## rps4, Small ribosomal subunit protein uS4c in Glycine max [Q2PMU5]

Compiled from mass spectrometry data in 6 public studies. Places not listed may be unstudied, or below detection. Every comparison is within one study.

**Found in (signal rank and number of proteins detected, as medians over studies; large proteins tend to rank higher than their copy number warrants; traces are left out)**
leaf | #470 of 1900 (3 studies, 380 to 520)
alternative protein food | #1600 of 4300 (1 study)
seed | #1900 of 3500 (1 study)
root | #2700 of 5500 (1 study)

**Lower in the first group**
low phosphate vs high phosphate, in first trifoliate leaves of soybean (Williams 82) seedlings grown hydroponically: 2.2x (n=3)